# HCG2039996 (PPAN-P2RY11), Homo sapiens

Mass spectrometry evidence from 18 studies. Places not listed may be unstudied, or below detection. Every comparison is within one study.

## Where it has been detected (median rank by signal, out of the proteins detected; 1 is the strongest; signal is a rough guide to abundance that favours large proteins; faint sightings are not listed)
giant cell tumor of bone cells: rank 1600 of 7000 (1 study)
osteosarcoma cells: rank 1600 of 7100 (1 study)
A549-ACE2 cells (Homo sapiens with Severe acute respiratory syndrome coronavirus 2): rank 1600 of 6300 (1 study)
bone marrow mesenchymal stem cells: rank 1800 of 7100 (1 study)
A549-ACE2 cells: rank 1700 of 6300 (1 study)
T2 cells: rank 1700 of 4700 (1 study)
MEL202 R625G-DEG cells: rank 2500 of 7900 (1 study)
NALM-6 cells: rank 2600 of 8100 (1 study)
SW1463 cells: rank 2900 of 8600 (1 study)
AML cells: rank 2500 of 5700 (1 study)
IMR-90 cells: rank 3200 of 8800 (1 study)
GSC456 glioblastoma stem cells: rank 2900 of 7000 (1 study)
osteoblasts: rank 3000 of 7100 (1 study)
lung microvascular endothelial cells: rank 2700 of 4600 (1 study)
iPSC-derived astrocytes (Homo sapiens with JC polyomavirus): rank 3800 of 7600 (1 study)
LM2 cells: rank 4000 of 7400 (1 study)
K029A cells: rank 3700 of 6300 (1 study)
T24 cells: rank 3900 of 5700 (1 study)

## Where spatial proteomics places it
nucleus: SGBS preadipocytes, iNeurons, CFBE41o- cells

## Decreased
normal human epidermal keratinocytes cultured from neonatal foreskin | Q-VD-OPh vs DMSO vehicle | 3.7-fold (n=3)
chronically BRAF-inhibitor adapted human K029A melanoma cells | pitavastatin (24 h) vs DMSO, in LacZ-expressing cells | 1.3-fold (n=3)

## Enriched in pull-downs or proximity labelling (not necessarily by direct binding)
immunoprecipitates from human MV4-11 acute myeloid leukemia cells | anti-USP15 IP vs IgG IP, both after mitomycin C | 8.1-fold (n=3)